# CCDC6, Coiled-coil domain-containing protein 6 in Homo sapiens [Q16204] (entries 1 to 230 of 923)

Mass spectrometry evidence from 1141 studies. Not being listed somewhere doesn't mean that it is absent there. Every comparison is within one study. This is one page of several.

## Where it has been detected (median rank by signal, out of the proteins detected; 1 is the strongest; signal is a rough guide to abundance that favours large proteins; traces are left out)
- 2-cell embryo; no. 160 of 6100 (1 study)
- germinal vesicle oocytes; no. 180 of 6000 (1 study)
- hematopoietic stem cells; no. 170 of 3500 (1 study)
- imBMEP-A cells; no. 170 of 3500 (1 study)
- oocytes; no. 160 of 1900 (1 study)
- mammary xenograft tumor (Homo sapiens with Mus musculus); no. 330 of 8100 (1 study)
- mammary epithelial and breast cancer cell lines; no. 300 of 4300 (1 study)
- tumor pericytes; no. 360 of 5600 (1 study)
- blastocyst; no. 400 of 5800 (1 study)
- NIH:OVCAR-3 cells; no. 380 of 4900 (1 study)
- OVSAHO cells; no. 390 of 5000 (1 study)
- luminal progenitor cells; no. 460 of 5800 (1 study)
- iPSC-derived retinal pigment epithelium; no. 620 of 7600 (1 study)
- ABC-1 cells; no. 420 of 3300 (1 study)
- SK-BR-3 cells; no. 560 of 5600 (3 studies, 300 to 1600)
- stem cell-derived cerebral organoids; no. 580 of 5600 (1 study)
- chorionic villus; no. 200 of 680 (1 study)
- synovial fibroblasts; no. 570 of 4100 (2 studies, 280 to 860)
- Calu-3 cells; no. 770 of 7400 (2 studies, 730 to 800)
- GP2d cells; no. 730 of 6200 (1 study)
- Calu-3 cells (Homo sapiens with Severe acute respiratory syndrome coronavirus 2); no. 840 of 7400 (4 studies, 660 to 2100)
- SNU-423 cells; no. 800 of 6600 (1 study)
- BT-474 cells; no. 760 of 5800 (4 studies, 180 to 1800)
- tear fluid; no. 520 of 2700 (6 studies, 470 to 980)
- CaOV3 cells; no. 720 of 5000 (1 study)
- RERF-LC-KJ cells; no. 590 of 3300 (1 study)
- Mast97 cells; no. 980 of 8700 (1 study)
- LS180 cells; no. 1100 of 11000 (1 study)
- Caco-2 cells (Homo sapiens with Severe acute respiratory syndrome coronavirus 2); no. 760 of 5100 (4 studies, 480 to 1000)
- dentate gyrus; no. 740 of 4900 (1 study)
- BLM cells; no. 940 of 7700 (1 study)
- SNU-C5 cells (Homo sapiens with Escherichia coli); no. 1000 of 9100 (1 study)
- SW1990 cells; no. 910 of 7000 (1 study)
- MFM223 and MDA-MB-231 cells; no. 910 of 6900 (1 study)
- TT cells; no. 990 of 8100 (1 study)
- TIG-3 cells; no. 910 of 6700 (1 study)
- cervical squamous cell carcinoma cells; no. 890 of 6300 (1 study)
- SNU-C5 cells; no. 1000 of 8000 (1 study)
- T47D cells; no. 740 of 4300 (8 studies, middle half 520 to 1100)
- IGROV1 cells; no. 820 of 5200 (1 study)
- iPSC-derived cortical neurons; no. 850 of 5500 (2 studies, 660 to 1000)
- GSC456 glioblastoma stem cells; no. 980 of 7000 (1 study)
- prefrontal cortex; no. 1100 of 8500 (1 study)
- kidney tubular epithelial cells; no. 1100 of 9200 (1 study)
- MAST109 cells; no. 1100 of 8700 (1 study)
- A2780 cells; no. 930 of 6100 (4 studies, 740 to 2000)
- Panc 10.05 cells; no. 890 of 5500 (1 study)
- H441 cells; no. 1100 of 7600 (3 studies, 980 to 2100)
- bone marrow stromal stem cells; no. 750 of 3700 (1 study)
- choroid plexus organoids; no. 980 of 6300 (1 study)
- DU145 cells; no. 970 of 6200 (2 studies, 880 to 1100)
- ovarian clear cell carcinoma cells; no. 960 of 6100 (1 study)
- KM12L4a cells; no. 930 of 5600 (1 study)
- LNCaP AI cells; no. 1000 of 6700 (1 study)
- SET-2 cells; no. 960 of 5900 (1 study)
- BT-549 cells; no. 960 of 5900 (4 studies, 550 to 1300)
- soleus muscle; no. 970 of 5800 (1 study)
- CA1 region of hippocampus; no. 940 of 5300 (1 study)
- LS1034 cells; no. 1100 of 7900 (1 study)
- trophoblast stem cells; no. 930 of 5200 (2 studies, 860 to 1000)
- H9 embryonic stem cells; no. 870 of 4600 (1 study)
- COR-L24 cells; no. 1200 of 8500 (1 study)
- skin-derived mast cells; no. 830 of 4100 (1 study)
- MDA-MB-468 cells; no. 1000 of 6200 (4 studies, 700 to 1400)
- skin organoid epidermis; no. 1100 of 7100 (1 study)
- outer foreskin; no. 320 of 600 (1 study)
- 1321N1 cells; no. 1400 of 11000 (1 study)
- fibroblasts (Homo sapiens with Murine respirovirus); no. 1100 of 7300 (1 study)
- TEX cells; no. 1100 of 6800 (1 study)
- MRC-5 cells (Homo sapiens with Simian adenovirus Y25 with Severe acute respiratory syndrome coronavirus 2); no. 1100 of 5900 (1 study)
- H1975 cells; no. 750 of 3000 (1 study)
- iPSC-derived dopaminergic neurons; no. 1300 of 8800 (1 study)
- pancreatic stroma; no. 1000 of 5300 (1 study)
- osteosarcoma cells; no. 1200 of 7100 (1 study)
- Kasumi-1 cells; no. 920 of 4500 (3 studies, 510 to 1600)
- pericytes (Homo sapiens with Severe acute respiratory syndrome coronavirus 2); no. 1100 of 6500 (1 study)
- inner foreskin; no. 340 of 580 (1 study)
- PANC-1 and stellate cell co-culture; no. 660 of 2200 (1 study)
- NCI-H1568 cells; no. 1200 of 7200 (1 study)
- pericytes (Homo sapiens with Human immunodeficiency virus 1 with Severe acute respiratory syndrome coronavirus 2); no. 1100 of 6500 (1 study)
- perirhinal cortex; no. 990 of 4900 (1 study)
- ovarian carcinoma; no. 950 of 4400 (1 study)
- entorhinal cortex; no. 1000 of 4800 (1 study)
- HEK293A cells; no. 950 of 4400 (1 study)
- PC-3 cells; no. 1100 of 5800 (10 studies, middle half 920 to 1400)
- temporal cortex; no. 1000 of 4800 (2 studies, 930 to 1100)
- Capan-2 cells; no. 720 of 2400 (3 studies, 450 to 1000)
- anterior lens capsule; no. 1100 of 5500 (1 study)
- monocyte-derived mature dendritic cells (Homo sapiens with Human alphaherpesvirus 1); no. 920 of 3900 (1 study)
- EBC-1 cells; no. 1000 of 5000 (2 studies, 630 to 1500)
- OCI-Ly1 cells; no. 1300 of 7900 (1 study)
- tumor; no. 1200 of 6200 (1 study)
- head and neck squamous cell carcinoma tumor; no. 1400 of 9200 (1 study)
- ocular surface; no. 600 of 1600 (1 study)
- HT-29 cells; no. 1300 of 7100 (6 studies, 510 to 2200)
- mature monocyte-derived dendritic cells (Homo sapiens with human herpesvirus 1); no. 930 of 3800 (1 study)
- intestinal epithelial cell monolayers; no. 1100 of 5500 (1 study)
- KCNR cells; no. 1400 of 8700 (1 study)
- NB1 cells; no. 1400 of 8300 (2 studies, 1100 to 1700)
- embryoid bodies; no. 1300 of 7200 (1 study)
- esophagus; no. 1000 of 4600 (4 studies, 740 to 1500)
- SKOV3-IP1 cells; no. 1200 of 6300 (1 study)
- monocyte-derived mature dendritic cells (Homo sapiens with Human alphaherpesvirus 2); no. 960 of 3900 (1 study)
- renal proximal tubular epithelial cells (Homo sapiens with BK polyomavirus); no. 1300 of 7500 (1 study)
- cardiac endothelial cells; no. 1400 of 8400 (1 study)
- BeWo b30 cells; no. 980 of 4000 (1 study)
- dorsolateral prefrontal cortex; no. 830 of 2800 (1 study)
- brain organoids (Homo sapiens with Oropouche virus); no. 1100 of 5200 (1 study)
- induced pluripotent stem cells; no. 1300 of 7300 (18 studies, middle half 1100 to 1700)
- OE33 cells; no. 1100 of 4600 (2 studies, 940 to 1200)
- BT-20 cells; no. 1200 of 6000 (2 studies, 1100 to 1300)
- SK-MEL-147 cells; no. 1400 of 8000 (1 study)
- telencephalic organoids; no. 1200 of 5900 (1 study)
- Flp-In 293 cells; no. 1400 of 7700 (1 study)
- hTERT RPE-1 cells; no. 1300 of 7100 (3 studies, 1300 to 1800)
- trophectoderm-like cells; no. 1500 of 8600 (1 study)
- AGS cells; no. 1200 of 5300 (3 studies, 1100 to 1200)
- renal proximal tubular epithelial cells; no. 1400 of 7500 (1 study)
- MCF7 and T47D cells; no. 1400 of 7400 (1 study)
- MCF7 cells; no. 1100 of 4600 (30 studies, middle half 790 to 1400)
- A549-hACE2 cells; no. 1300 of 6700 (1 study)
- stratum corneum; no. 950 of 3500 (1 study)
- endothelial colony forming cells; no. 1500 of 8300 (1 study)
- cerebral cortex; no. 1200 of 5500 (5 studies, 1100 to 1400)
- neurons; no. 1200 of 5800 (1 study)
- HCA2 fibroblasts; no. 710 of 2000 (1 study)
- Hep3B2.1-7 cells; no. 1300 of 6600 (1 study)
- Panc-1 cells; no. 1200 of 5900 (7 studies, 570 to 1600)
- urothelial cells; no. 1400 of 7500 (1 study)
- brain endothelial cells; no. 1500 of 8500 (1 study)
- MDA-MB-436 cells; no. 650 of 1600 (1 study)
- MRC-5 cells; no. 1100 of 4700 (2 studies, 1000 to 1200)
- hippocampus; no. 1000 of 4100 (4 studies, 560 to 1200)
- KG-1 cells; no. 1300 of 6000 (1 study)
- osteoblasts; no. 1400 of 7100 (1 study)
- urothelial cells (Homo sapiens with BK polyomavirus); no. 1400 of 7500 (1 study)
- AsPC-1 cells; no. 1000 of 4000 (3 studies, 850 to 1100)
- kidney endothelial cells; no. 1500 of 8500 (1 study)
- gastric cancer cell lines; no. 1400 of 7500 (1 study)
- A549-hACE2 cells (Homo sapiens with Severe acute respiratory syndrome coronavirus 2); no. 1300 of 6700 (1 study)
- ES-2 cells; no. 1100 of 4800 (1 study)
- NCI-H292 cells; no. 1300 of 6000 (1 study)
- iPSC-derived neural cells; no. 1500 of 8300 (1 study)
- testis; no. 1200 of 5700 (1 study)
- pancreatic tumor; no. 1400 of 7600 (3 studies, 1100 to 1700)
- OKF6/TERT1 cells; no. 1100 of 4100 (1 study)
- VL-17A cells; no. 1300 of 6100 (1 study)
- double-positive cells; no. 1300 of 5800 (1 study)
- CD8+ T cells; no. 900 of 2900 (1 study)
- blood outgrowth endothelial cells; no. 1500 of 8300 (1 study)
- low-grade serous ovarian carcinoma cell lines; no. 1200 of 5500 (1 study)
- liver endothelial cells; no. 1500 of 8400 (1 study)
- HLE-B3 cells; no. 1100 of 4600 (1 study)
- hESC-derived organoids; no. 1400 of 7200 (1 study)
- foreskin fibroblasts; no. 1200 of 4900 (2 studies, 1100 to 1300)
- KBM-7 cells; no. 1500 of 7500 (1 study)
- LS174T cells; no. 1200 of 4700 (2 studies, 1100 to 1200)
- lung endothelial cells; no. 1600 of 8500 (1 study)
- A1847 cells; no. 1100 of 4400 (1 study)
- embryonic stem cells; no. 1400 of 7100 (6 studies, 860 to 2000)
- MDA-MB-231-LM2 cells; no. 1300 of 5600 (1 study)
- U-87 MG cells; no. 1200 of 5200 (4 studies, 870 to 2000)
- stem cell-derived cardiomyocyte aggregates; no. 1100 of 4000 (1 study)
- KM12SM cells; no. 1400 of 6700 (1 study)
- iPSC-derived neuronal cells; no. 1500 of 7600 (1 study)
- Flp-In T-REx 293 cells; no. 1600 of 8300 (1 study)
- articular chondrocytes; no. 1500 of 7200 (1 study)
- RD cells (Homo sapiens with Enterovirus A71); no. 890 of 2600 (1 study)
- KG-1a cells; no. 1300 of 6000 (1 study)
- 1BR3-hTERT cells; no. 1500 of 7400 (1 study)
- ovarian tumor; no. 1500 of 7300 (3 studies, 650 to 1800)
- pancreatic duct-like organoids; no. 1300 of 5200 (2 studies, 830 to 1700)
- pancreatic cancer cell lines; no. 1000 of 3500 (1 study)
- SNU-387 cells; no. 1400 of 6300 (2 studies, 1200 to 1600)
- kidney organoids; no. 1100 of 3800 (2 studies, 810 to 1400)
- cancer cell lines; no. 1500 of 6900 (2 studies, 760 to 2200)
- U1 cells (Homo sapiens with Human immunodeficiency virus 1); no. 1400 of 6400 (1 study)
- MKN cells; no. 830 of 2200 (1 study)
- A549 cells; no. 1400 of 6300 (28 studies, middle half 1200 to 1700)
- Ishikawa cells; no. 1300 of 5400 (2 studies)
- limbal epithelial stem cells; no. 1100 of 4100 (1 study)
- KM12C cells; no. 1500 of 6800 (1 study)
- KURAMOCHI cells; no. 1300 of 5100 (1 study)
- fibroblasts; no. 1500 of 7000 (4 studies, 1200 to 3000)
- urothelial tumor cells; no. 1100 of 3700 (1 study)
- Huh7 cells (Homo sapiens with MERS coronavirus); no. 1500 of 6900 (1 study)
- NT2-D1 cells; no. 1200 of 4800 (1 study)
- giant cell tumor of bone cells; no. 1500 of 7000 (1 study)
- HaCaT cells (Homo sapiens with Human alphaherpesvirus 1); no. 1400 of 5800 (1 study)
- mature monocyte-derived dendritic cells (Homo sapiens with human herpesvirus 2); no. 1100 of 3800 (1 study)
- A-498 cells; no. 1300 of 5300 (2 studies, 1200 to 1500)
- metastatic pancreatic ductal adenocarcinoma tumor; no. 1500 of 7000 (1 study)
- A549-ACE2 cells; no. 1400 of 5700 (3 studies, 550 to 1900)
- Caco-2 cells; no. 1300 of 5200 (5 studies, 490 to 2200)
- HD-MB03 cells; no. 1200 of 4300 (2 studies, 780 to 1600)
- NCI-H1975 cells; no. 1400 of 5500 (2 studies, 1300 to 1400)
- midbrain organoids; no. 1400 of 6300 (1 study)
- pluripotent stem cells; no. 1400 of 5600 (1 study)
- A549-ACE2 cells (Homo sapiens with Severe acute respiratory syndrome coronavirus 2); no. 1400 of 5700 (3 studies, 510 to 2000)
- SK-MEL-28 cells; no. 1900 of 11000 (1 study)
- substantia nigra; no. 1000 of 3200 (4 studies, 660 to 1400)
- astrocytes (Homo sapiens with Severe acute respiratory syndrome coronavirus 2); no. 1400 of 5600 (1 study)
- NCI-H660 cells; no. 1800 of 9500 (1 study)
- HCC1937 cells; no. 1200 of 4100 (1 study)
- HFFF2 cells; no. 1500 of 6700 (1 study)
- frontal cortex; no. 1200 of 3900 (4 studies, 620 to 2200)
- prostate cancer cells; no. 1600 of 7100 (3 studies, 750 to 2800)
- RKO cells; no. 1400 of 5600 (8 studies, middle half 1100 to 1600)
- bone marrow mesenchymal stem cells; no. 1400 of 5500 (2 studies)
- SUM159PT cells; no. 1400 of 5600 (5 studies, 1200 to 1500)
- HCT-15 cells; no. 1400 of 5900 (2 studies, 940 to 1900)
- intestinal organoid monolayers (Homo sapiens with microbial community); no. 1500 of 6300 (1 study)
- MEG-01 cells; no. 1600 of 7300 (2 studies, 720 to 2500)
- OECM-1 cells; no. 1600 of 6700 (1 study)
- mesenchymal stem cells; no. 1500 of 6300 (3 studies, 1300 to 1700)
- epidermis of skin equivalent; no. 1200 of 3700 (1 study)
- QBI-293 cells; no. 1600 of 7000 (1 study)
- aortic endothelial cells; no. 1500 of 6100 (2 studies)
- HUVEC; no. 1700 of 7500 (4 studies, 1400 to 3000)
- neural stem cells; no. 1800 of 8400 (2 studies, 1500 to 2000)
- brainstem; no. 1200 of 4000 (1 study)
- Mono-Mac-6 cells; no. 1500 of 6000 (1 study)
- pericytes; no. 1600 of 6500 (1 study)
- bone marrow mesenchymal stromal cells; no. 1300 of 4800 (2 studies, 1200 to 1500)
- astrocytes (Homo sapiens with Human immunodeficiency virus 1 with Severe acute respiratory syndrome coronavirus 2); no. 1500 of 5600 (1 study)
- hippocampal graft (Homo sapiens with Mus musculus); no. 1700 of 7600 (1 study)
- exocrine pancreas parenchyma; no. 970 of 2500 (1 study)
- neural progenitor cells; no. 1600 of 6500 (4 studies, 1200 to 2200)
- coronary artery smooth muscle cells; no. 1200 of 3600 (2 studies, 1100 to 1300)
- iPSC-derived microglia; no. 1600 of 6700 (2 studies, 1200 to 2000)